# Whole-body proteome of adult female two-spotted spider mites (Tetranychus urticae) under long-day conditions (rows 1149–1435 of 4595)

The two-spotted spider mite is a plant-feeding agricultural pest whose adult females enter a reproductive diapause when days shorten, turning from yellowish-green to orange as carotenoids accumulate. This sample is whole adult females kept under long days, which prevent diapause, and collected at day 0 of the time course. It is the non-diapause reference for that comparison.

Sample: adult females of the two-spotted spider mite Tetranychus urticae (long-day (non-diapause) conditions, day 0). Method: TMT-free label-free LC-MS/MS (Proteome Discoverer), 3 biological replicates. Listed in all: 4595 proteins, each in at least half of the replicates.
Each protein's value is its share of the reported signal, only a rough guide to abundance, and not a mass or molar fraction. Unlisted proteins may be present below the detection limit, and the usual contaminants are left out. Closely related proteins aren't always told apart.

id,protein,abundance (%)
tetur33g00280,length:613 (n/a) (CG4538-PA),0.015
tetur07g02570,length:236 (PRO26) (Proteasome subunit beta type-1) (n/a) (Hypothetical protein),0.015
tetur13g03730,length:429 (n/a) (probable saccharopine dehydrogenase),0.015
tetur09g02720,"length:666 (n/a) (carnitine O-palmitoyltransferase 2, mitochondrial precursor)",0.015
tetur21g01970,length:452 (n/a) (hexokinase),0.015
tetur11g01500,length:545 (TuCCE-29) (Carboxyl/cholinesterase),0.015
tetur07g05090,length:616 (CPAP 9) (cuticular protein analogous to peritrophins 1-A),0.015
tetur01g09780,length:493 (n/a) (PREDICTED: hypothetical protein),0.015
tetur09g01460,length:236 (n/a) (PREDICTED: similar to haloacid dehalogenase-like hydrolase domain containing 1A),0.015
tetur21g01340,length:339 (n/a) (hypothetical protein Bbu156a_O16),0.015
tetur11g04030,"length:1295 (TuABCB-mdr1) (ABC-transporter, class B, similar to mdr49)",0.015
tetur08g02040,length:1549 (Tep2) (Dm Tep-genes ortholog),0.015
tetur35g00170,length:325 (n/a) (mitochondrial import receptor subunit TOM40 homolog),0.015
tetur20g00560,length:160 (n/a) (Hypothetical protein),0.015
tetur02g07330,length:176 (n/a) (PREDICTED: fibroblast growth factor receptor-like 1),0.015
tetur38g00240,length:1477 (n/a) (collagen alpha-2),0.015
tetur23g01230,length:588 (n/a) (geranylgeranyl transferase type-2 subunit alpha),0.015
tetur21g02120,length:573 (n/a) (unnamed protein product),0.015
tetur32g01730,length:975 (n/a) (fatty acid synthase),0.015
tetur17g02160,length:699 (n/a) (Endothelin-converting enzyme 1),0.015
tetur02g08260,length:205 (n/a) (high mobility group protein B2),0.015
tetur27g01540,length:895 (TRN1) (Transportin 1),0.015
tetur07g01660,length:1401 (n/a) (PREDICTED: hypothetical protein),0.015
tetur09g06260,length:326 (SFXN) (sideroflexin) (n/a) (sideroflexin-1),0.015
tetur30g01000,length:362 (n/a) (PaXiLlin homolo family member),0.015
tetur09g06610,length:296 (n/a) (small GTP-binding protein),0.015
tetur21g01460,length:431 (n/a) (unnamed protein product),0.015
tetur05g01040,length:237 (n/a) (Proteasome subunit beta type-6 precursor),0.015
tetur01g07230,length:247 (n/a) (eukaryotic translation initiation factor 6),0.015
tetur08g04400,length:598 (n/a) (phosphatidylinositide phosphatase SAC1),0.015
tetur21g02580,length:343 (n/a) (unnamed protein product),0.015
tetur08g03960,length:391 (n/a) (isocitrate dehydrogenase),0.015
tetur29g00840,length:182 (n/a) (NADH dehydrogenase),0.015
tetur25g00240,length:483 (n/a) (unnamed protein product),0.015
tetur16g01800,length:238 (n/a) (short-chain dehydrogenase/reductase SDR),0.015
tetur02g04610,length:322 (n/a) (PREDICTED: hypothetical protein),0.015
tetur08g03990,length:303 (n/a) (Coatomer subunit epsilon),0.014
tetur08g06510,length:179 (n/a) (Trafficking protein particle complex subunit 3),0.014
tetur17g02100,length:178 (n/a) (H/ACA ribonucleoprotein complex subunit 2-like protein),0.014
tetur08g03230,length:309 (n/a) (enoyl-CoA hydratase),0.014
tetur17g02600,length:432 (Dsor1) (downstream of raf1) (n/a) (dual specificity mitogen-activated protein kinase kinase 1),0.014
tetur25g01200,length:721 (n/a) (tRNA),0.014
tetur37g00130,length:372 (n/a) (conserved edge expressed protein),0.014
tetur16g00150,length:553 (n/a) (kynureninase),0.014
tetur01g09470,length:465 (n/a) (tetratricopeptide repeat protein 38),0.014
tetur06g06260,length:350 (n/a) (stomatin family protein),0.014
tetur01g08600,length:408 (n/a) (PREDICTED: similar to IP15312p),0.014
tetur07g03120,length:441 (n/a) (L-carnitine dehydratase/bile acid-inducible protein F),0.014
tetur11g04530,length:155 (n/a) (Low molecular weight phosphotyrosine protein phosphatase),0.014
tetur19g02970,length:398 (n/a) (cAMP-dependent protein kinase),0.014
tetur03g08880,length:304 (n/a) (unnamed protein product),0.014
tetur01g16180,length:562 (TuCCE-13) (Carboxyl/cholinesterase),0.014
tetur28g00090,"length:915 (n/a) (N-alpha-acetyltransferase 15, NatA auxiliary subunit)",0.014
tetur10g01570,length:321 (n/a) (cysteine synthase A),0.014
tetur22g01640,length:1145 (n/a) (PREDICTED: ankyrin repeat and FYVE domain containing 1),0.014
tetur10g02090,"length:409 (n/a) (glycosyltransferase, MGT family)",0.014
tetur03g07760,length:581 (n/a) (FAD-dependent oxidoreductase domain-containing protein 1),0.014
tetur16g01080,length:216 (n/a) (PREDICTED: similar to microsomal NAD+-dependent retinol dehydrogenase 4),0.014
tetur08g03660,length:362 (n/a) (SET translocation),0.014
tetur01g12910,length:444 (n/a) (hypothetical protein F33E2.6),0.014
tetur08g00130,length:269 (n/a) (hydroxypyruvate isomerase),0.014
tetur06g03890,length:1446 (n/a) (hypothetical protein),0.014
tetur07g04210,length:1051 (n/a) (superkiller viralicidic activity 2-like 2),0.014
tetur07g03270,length:249 (n/a) (Chloride intracellular channel exc-4),0.014
tetur06g06470,length:693 (n/a) (SDA1) (n/a) (hypothetical protein),0.014
tetur18g01620,length:429 (n/a) (adipocyte plasma membrane-associated protein),0.014
tetur01g16200,length:551 (CTPS1) (CTP synthase 1) (n/a) (CTP synthase 1),0.014
tetur11g03370,length:218 (n/a) (unnamed protein product),0.014
tetur02g08190,length:601 (n/a) (CDC16 cell division cycle 16 homolog),0.014
tetur01g11940,length:720 (n/a) (oligopeptidase A),0.014
tetur05g04430,length:125 (n/a) (conserved hypothetical protein),0.014
tetur02g10940,length:492 (n/a) (glucosylceramidase precursor),0.014
tetur01g10390,"length:1554 (TuABCC-02) (ABC-transporter, class C)",0.014
tetur25g01160,length:250 (n/a) (THO complex subunit 4),0.014
tetur15g03360,length:319 (n/a) (unnamed protein product),0.013
tetur27g00480,length:1214 (n/a) (multiple PDZ domain protein),0.013
tetur06g04300,"length:684 (n/a) (LETM1 and EF-hand domain-containing protein 1, mitochondrial precursor)",0.013
tetur30g00270,length:374 (TFAP4) (transcription factor AP-4 (activating enhancer binding protein 4)),0.013
tetur01g15930,length:980 (n/a) (unnamed protein product),0.013
tetur26g01660,length:498 (n/a) (alanine aminotransferase),0.013
tetur03g01070,length:807 (n/a) (PREDICTED: hypothetical protein),0.013
tetur05g07480,length:806 (n/a) (PREDICTED: similar to integrin beta subunit),0.013
tetur01g14250,length:236 (n/a) (NADH dehydrogenase),0.013
tetur03g00640,length:188 (n/a) (lethal),0.013
tetur05g05420,length:1296 (n/a) (Map4k4 protein),0.013
tetur05g03140,length:318 (n/a) (unnamed protein product),0.013
tetur04g02210,"length:396 (n/a) (ferrochelatase, mitochondrial)",0.013
tetur04g01150,length:155 (n/a) (Ubiquitin-conjugating enzyme E2 L3),0.013
tetur17g01530,length:489 (n/a) (actin interacting protein 2),0.013
tetur09g04020,length:201 (n/a) (synaptobrevin homolog YKT6),0.013
tetur06g04410,length:91 (n/a) (Barrier-to-autointegration factor),0.013
tetur08g01610,length:632 (n/a) (signal recognition particle receptor subunit alpha),0.013
tetur16g01600,length:448 (n/a) (PREDICTED: similar to CG18076-PB),0.013
tetur05g02690,"length:359 (rl) (rolled, mitogen-activated protein kinase) (n/a) (mitogen-activated protein kinase)",0.013
tetur01g11210,length:946 (n/a) (unnamed protein product),0.013
tetur39g00490,length:176 (n/a) (Programmed cell death protein 6),0.013
tetur01g13720,length:559 (n/a) (amidophosphoribosyltransferase),0.013
tetur10g05090,length:249 (n/a) (phosducin-like protein 3),0.013
tetur01g02920,length:331 (n/a) (50S ribosomal protein L2),0.013
tetur10g00450,length:275 (PSMB5) (Proteasome beta-5 subunit) (n/a) (PREDICTED: similar to proteasome),0.013
tetur25g00840,length:278 (n/a) (unnamed protein product),0.013
tetur01g00430,length:645 (n/a) (lysine-specific demethylase NO66),0.013
tetur02g12810,length:354 (n/a) (PREDICTED: similar to CG31751 CG31751-PA),0.013
tetur09g05410,length:516 (n/a) (dimethylaniline monooxygenase),0.013
tetur02g13660,length:404 (n/a) (PREDICTED: similar to splicing factor u2af large subunit),0.013
tetur28g01210,length:494 (n/a) (PREDICTED: similar to Serine/threonine-protein kinase 10),0.013
tetur11g02430,length:131 (n/a) (Histone H2A.Z),0.013
tetur20g02940,length:216 (n/a) (Hypothetical protein),0.013
tetur01g16220,length:552 (n/a) (zinc finger protein) (n/a) (PREDICTED: similar to zinc finger protein),0.013
tetur09g02700,length:196 (n/a) (eukaryotic translation initiation factor 4E),0.013
tetur19g00920,length:1256 (DSCAM22) (Down Syndrome Cell Adhesion Molecule homologue) (Nrg) (calcium ion binding),0.013
tetur25g00210,length:234 (n/a) (mannose-P-dolichol utilization defect 1 protein),0.013
tetur35g00660,length:351 (n/a) (guanosine 5'-monophosphate oxidoreductase),0.013
tetur09g03140,length:978 (AGO-1D) (ortholog of Argonaute-1 (Drosophila melanogaster)),0.013
tetur30g00780,length:186 (n/a) (farnesoic acid O-methyltransferase-like protein),0.013
tetur11g06030,length:529 (n/a) (PREDICTED: hypothetical protein),0.013
tetur26g02801,"length:219 (TuGSTd09) (Glutathione S-transferase, class delta) (TuGSTd09) (hypothetical protein) (n/a) (hypothetical protein)",0.013
tetur02g10390,length:439 (n/a) (macrolide glycosyltransferase),0.013
tetur19g00700,length:356 (n/a) (FAS-associated factor 2),0.013
tetur02g11540,length:221 (n/a) (Proteasome subunit beta type-2),0.013
tetur07g03250,"length:2119 (n/a) (laminin, alpha 2)",0.013
tetur02g08440,length:639 (TuCCE-16) (Carboxyl/cholinesterase),0.013
tetur04g06000,length:193 (ApoD12) (Apolipoprotein D precursor) (n/a) (outer membrane lipoprotein Blc),0.013
tetur13g04000,length:192 (n/a) (Cell division control protein 42 homolog precursor),0.012
tetur20g03250,length:571 (TuCCE-42) (Carboxyl/cholinesterase),0.012
tetur32g00990,length:292 (n/a) (PREDICTED: similar to Kuzbanian-like CG1964-PA),0.012
tetur03g06910,length:307 (UBC) (Ubiquitin C),0.012
tetur11g00670,length:418 (n/a) (unnamed protein product),0.012
tetur07g07530,length:233 (n/a) (maf protein),0.012
tetur20g02210,length:1187 (CNTN1) (contactin homologue) (CONT) (contactin homologue) (n/a) (contactin),0.012
tetur05g08780,length:166 (n/a) (conserved hypothetical protein),0.012
tetur19g01650,length:303 (n/a) (cell division control protein 2 homolog),0.012
tetur17g00480,length:220 (n/a) (clathrin light chain),0.012
tetur34g00980,length:719 (n/a) (PREDICTED: similar to acyl-CoA synthetase long-chain family member 4),0.012
tetur10g04580,"length:2653 (Not1) (CCR4-Not complex component, Not1) (Not1) (CCR4-Not complex component, Not1)",0.012
tetur15g00670,length:367 (n/a) (aldo/keto reductase),0.012
tetur03g07930,length:332 (TuPap-15) (Cathepsin B),0.012
tetur01g14710,length:132 (n/a) (glutaredoxin-like protein),0.012
tetur32g01670,length:333 (n/a) (unnamed protein product),0.012
tetur32g01720,length:840 (n/a) (fatty acid synthase),0.012
tetur30g00130,length:170 (n/a) (sorting nexin 3),0.012
tetur20g01120,length:364 (n/a) (PREDICTED: immunoglobulin-binding protein 1-like),0.012
tetur05g02990,length:384 (n/a) (signal peptide peptidase),0.012
tetur17g01330,length:1706 (n/a) (fatty acid synthase),0.012
tetur02g00520,length:1134 (n/a) (CG12234),0.012
tetur04g04130,length:185 (n/a) (Probable signal peptidase complex subunit 2),0.012
tetur20g00030,length:142 (n/a) (Hypothetical protein),0.012
tetur27g01170,length:71 (n/a) (Hypothetical protein),0.012
tetur08g07490,length:420 (n/a) (RecName: Full),0.012
tetur10g01690,length:487 (AHCYb) (Adenosylhomocysteinase gene b),0.012
tetur17g02150,length:497 (n/a) (dnaJ homolog subfamily C member 3 precursor),0.012
tetur20g02290,length:1279 (n/a) (5-oxoprolinase),0.012
tetur16g01060,length:509 (n/a) (dihydrolipoamide acetyltransferase),0.012
tetur09g06620,"length:652 (n/a) (carnitine O-palmitoyltransferase 2, mitochondrial precursor)",0.012
tetur16g00160,length:409 (n/a) (unnamed protein product),0.012
tetur11g00350,"length:572 (n/a) (6-phosphofructo-2-kinase/fructose-2,6-biphosphatase 1)",0.012
tetur07g01440,length:267 (n/a) (anamorsin),0.012
tetur11g04380,length:535 (n/a) (unnamed protein product),0.012
tetur32g00350,length:279 (n/a) (LIM and SH3 domain protein 1),0.012
tetur01g00950,length:247 (n/a) (Hypothetical protein),0.012
tetur02g05560,length:242 (n/a) (guanylate kinase),0.012
tetur06g05580,"length:799 (NRT2) (PIWI-related, RNA binding) (NRT2) (RNA binding)",0.012
tetur08g06640,length:2276 (n/a) (PREDICTED: similar to delangin),0.012
tetur21g00570,length:296 (n/a) (translocon-associated protein subunit alpha),0.012
tetur18g03170,length:376 (n/a) (translation elongation factor Ts),0.012
tetur02g13480,length:223 (NOLA1) (H/ACA ribonucleoprotein complex subunit 1),0.012
tetur06g05060,length:257 (n/a) (short-chain dehydrogenase/reductase SDR),0.012
tetur03g09740,length:406 (n/a) (eukaryotic initiation factor 4A-III),0.012
tetur12g03240,,0.012
tetur29g01530,length:776 (n/a) (unnamed protein product),0.012
tetur10g04050,length:408 (n/a) (zinc finger CCCH domain-containing protein 15),0.012
tetur02g06070,length:193 (Rho1) (Rho1) (n/a) (Hypothetical protein),0.012
tetur34g00490,length:216 (n/a) (DJ-1 family protein),0.012
tetur09g02340,length:692 (n/a) (hepatocyte growth factor-regulated tyrosine kinase substrate),0.012
tetur01g01010,length:255 (n/a) (Hypothetical protein),0.012
tetur29g00310,length:955 (n/a) (Edem3 protein),0.012
tetur09g05320,length:213 (n/a) (clathrin light chain),0.012
tetur06g06460,length:379 (MevK) (Mevalonate kinase) (n/a) (hypothetical protein),0.012
tetur07g00530,length:399 (n/a) (Hypothetical protein),0.012
tetur04g04280,length:470 (n/a) (cathepsin A),0.012
tetur20g01660,length:1158 (n/a) (PREDICTED: hypothetical protein),0.011
tetur09g04580,length:209 (n/a) (nidogen 1),0.011
tetur01g03060,length:320 (n/a) (N-acetylneuraminate lyase),0.011
tetur35g01200,length:529 (wdb) (widerborst) (n/a) (unnamed protein product),0.011
tetur14g01580,length:540 (n/a) (PREDICTED: similar to Nucleobindin 2 precursor),0.011
tetur17g02020,length:205 (n/a) (ubiquitin conjugating enzyme),0.011
tetur03g02640,length:811 (n/a) (PREDICTED: hypothetical protein),0.011
tetur30g01620,length:265 (n/a) (tropomodulin),0.011
tetur11g02170,length:808 (n/a) (unnamed protein product),0.011
tetur06g01700,length:522 (n/a) (unnamed protein product),0.011
tetur13g02860,length:264 (n/a) (U8 snoRNA-decapping enzyme),0.011
tetur05g05270,"length:228 (TuGSTm10) (Glutathione S-transferase, class mu)",0.011
tetur01g00210,length:64 (n/a) (PREDICTED: hypothetical protein),0.011
tetur02g05190,length:845 (n/a) (histone deacetylase 6 isoform B),0.011
tetur02g10770,length:138 (n/a) (AGAP002847-PA),0.011
tetur13g03040,,0.011
tetur07g04570,length:206 (n/a) (peptidyl-prolyl cis-trans isomerase B),0.011
tetur20g02720,length:121 (n/a) (ribosomal protein S26),0.011
tetur08g02920,length:186 (n/a) (Ras-related protein Rap-1b precursor),0.011
tetur02g14470,length:203 (n/a) (Hypothetical protein),0.011
tetur33g00940,length:4159 (n/a) (E3 ubiquitin-protein ligase UBR4),0.011
tetur02g10900,length:262 (n/a) (pyridoxamine 5'-phosphate oxidase),0.011
tetur11g02620,length:732 (n/a) (PREDICTED: similar to acyl-CoA synthetase long-chain family member 4),0.011
tetur26g00990,length:145 (mbf1) (Multiprotein bridging factor 1),0.011
tetur02g00130,length:235 (n/a) (isoamyl acetate-hydrolyzing esterase 1 homolog),0.011
tetur12g02550,length:685 (MTA1-like) (MTA1-like),0.011
tetur03g08260,length:296 (n/a) (5'-tyrosyl-DNA phosphodiesterase),0.011
tetur03g08760,length:271 (n/a) (PREDICTED: similar to AGAP005556-PA),0.011
tetur05g06830,length:393 (n/a) (proteasomal ubiquitin receptor ADRM1),0.011
tetur26g01770,length:1303 (n/a) (splicing factor 3B subunit 1),0.011
tetur04g09120,"length:437 (n/a) (28S ribosomal protein S27, mitochondrial)",0.011
tetur09g01450,length:1191 (n/a) (tRNA-dihydrouridine synthase 3-like),0.011
tetur02g09860,length:180 (n/a) (putative glycosyltransferase),0.011
tetur02g05910,length:468 (n/a) (tetratricopeptide repeat protein 38),0.011
tetur23g00250,length:614 (n/a) (UNCoordinated family member),0.011
tetur04g07680,length:117 (n/a) (NADH dehydrogenase),0.011
tetur20g00100,length:220 (n/a) (Hypothetical protein),0.011
tetur07g06830,length:495 (PPP5C) (serine/threonine-protein phosphatase 5) (n/a) (serine/threonine-protein phosphatase 5),0.011
tetur03g05990,length:386 (n/a) (branched-chain-amino-acid aminotransferase),0.011
tetur17g01130,length:287 (n/a) (band 7 protein),0.011
tetur03g07640,length:177 (n/a) (V-type proton ATPase 116 kDa subunit a isoform 1),0.011
tetur01g08730,length:170 (n/a) (hypothetical protein AaeL_AAEL007043),0.011
tetur32g01050,length:214 (n/a) (Vesicle-trafficking protein SEC22b-B),0.011
tetur28g00740,length:402 (n/a) (tRNA),0.011
tetur17g03110,length:498 (SRP54) (signal recognition particle 54 kDa protein) (n/a) (signal recognition particle 54 kDa protein),0.011
tetur09g02970,length:96 (n/a) (protein transport protein Sec61 subunit beta),0.011
tetur20g03170,length:402 (n/a) (PREDICTED: similar to NIF3-like protein 1),0.011
tetur07g05180,length:452 (n/a) (unnamed protein product),0.011
tetur25g00400,length:1482 (n/a) (5'-3' exoribonuclease 1),0.011
tetur07g03420,length:58 (n/a) (Hypothetical protein),0.011
tetur11g01810,length:1564 (n/a) (unnamed protein product),0.011
tetur08g07690,length:326 (n/a) (sulfotransferase 4A1),0.011
tetur25g00140,length:459 (n/a) (glycylpeptide N-tetradecanoyltransferase 1),0.011
tetur03g06230,length:635 (n/a) (conserved hypothetical protein),0.011
tetur01g08940,length:349 (n/a) (scavenger mRNA-decapping enzyme DcpS),0.011
tetur20g00170,length:1174 (n/a) (viral A-type inclusion protein),0.011
tetur15g02060,length:1064 (n/a) (PREDICTED: similar to importin 9),0.011
tetur04g00770,"length:199 (SSPF1) (Small Secreted Protein, Family F) (n/a) (transporter, AcrB/AcrD/AcrF family protein) (n/a) (transporter, AcrB/AcrD/AcrF family protein)",0.011
tetur02g11800,"length:219 (TYKY ) (NADH dehydrogenase, subunit TYKY)",0.011
tetur10g00510,length:331 (n/a) (3-methyl-2-oxobutanoate hydroxymethyltransferase),0.011
tetur10g04540,length:490 (n/a) (coiled-coil domain-containing protein 47 precursor),0.011
tetur21g01470,length:349 (n/a) (Hypothetical protein),0.011
tetur01g09490,length:1032 (n/a) (unnamed protein product),0.011
tetur09g01090,length:142 (n/a) (14-3-3 protein),0.011
tetur01g14010,length:450 (n/a) (COP9 signalosome complex subunit 2),0.011
tetur24g01260,length:363 (n/a) (PREDICTED: calcium binding protein 39-like),0.011
tetur04g03260,length:284 (n/a) (STIP1 homology and U box-containing protein 1),0.011
tetur03g08410,length:159 (n/a) (Hypothetical protein),0.01
tetur08g02880,length:482 (n/a) (unnamed protein product),0.01
tetur04g03810,length:182 (n/a) (PREDICTED: similar to Filamin C),0.01
tetur13g02520,"length:1521 (zf-C2H2) (zinc finger protein) (zf-C2H2) (Zinc finger, C2H2 type)",0.01
tetur12g00380,length:286 (n/a) (partner of Y14 and mago),0.01
tetur33g00450,length:65 (n/a) (guanine nucleotide-binding protein G),0.01
tetur08g00200,length:349 (n/a) (PREDICTED: similar to Activator of 90 kDa heat shock protein ATPase homolog 1),0.01
tetur01g10170,"length:485 (SPH13/C) (Serine protease homologue, Clip domain)",0.01
tetur30g00240,length:278 (n/a) (Methyltransferase type 11),0.01
tetur16g03420,length:921 (n/a) (beta-mannosidase),0.01
tetur01g14260,length:423 (n/a) (Hypothetical protein),0.01
tetur32g00590,length:331 (Pbgs) (Porphobilinogen synthase),0.01
tetur123g00050,length:339 (TuPap-56) (Cathepsin L),0.01
tetur30g00180,length:351 (n/a) (heterogeneous nuclear ribonucleoprotein),0.01
tetur18g01570,length:690 (n/a) (PREDICTED: similar to mitochondrial intermediate peptidase),0.01
tetur08g07380,length:314 (n/a) (regucalcin),0.01
tetur03g04960,length:939 (CHIT 3) (chitinase),0.01
tetur28g00170,length:278 (n/a) (synapsin),0.01
tetur29g01150,length:208 (Oral) (Ras-related protein O-RAL) (n/a) (Hypothetical protein),0.01
tetur02g00300,length:468 (n/a) (hexokinase),0.01
tetur13g02050,length:240 (n/a) (tubulin folding cofactor B),0.01
tetur28g00720,length:1088 (n/a) (unnamed protein product),0.01
tetur38g00660,length:466 (n/a) (PREDICTED: titin),0.01
tetur02g07160,length:1210 (n/a) (SEC16A protein),0.01
tetur07g05560,length:117 (n/a) (prefoldin subunit 6),0.01
tetur09g02960,length:230 (n/a) (ras-related protein Rab-2A),0.01
tetur09g05980,length:1186 (n/a) (U5 small nuclear ribonucleoprotein 200 kDa helicase),0.01
tetur15g01580,length:97 (n/a) (Mitochondrial import inner membrane translocase subunit Tim8 A),0.01
tetur34g00830,"length:1077 (n/a) (integrin, alpha V)",0.01
tetur04g06610,length:227 (n/a) (protein-L-isoaspartate),0.01
tetur05g05060,"length:437 (n/a) (Glycosyltransferase, MGT)",0.01
tetur05g06680,length:321 (n/a) (hypothetical protein),0.01
tetur13g02780,length:179 (n/a) (NADH dehydrogenase),0.01
tetur13g01930,length:1813 (n/a) (PREDICTED: similar to fragile site-associated protein),0.01
tetur16g00980,length:366 (n/a) (developmentally-regulated GTP-binding protein 2),0.01
tetur04g08070,length:380 (n/a) (peptidyl-prolyl cis-trans isomerase FKBP6),0.01
tetur38g00340,length:586 (n/a) (SH3-domain kinase binding protein 1),0.01
tetur12g01830,length:331 (TuPap-40) (Cathepsin L),0.01
tetur03g08140,length:93 (n/a) (60S ribosomal protein L37a),0.01
tetur19g00430,length:502 (n/a) (sorting nexin family member 27),0.01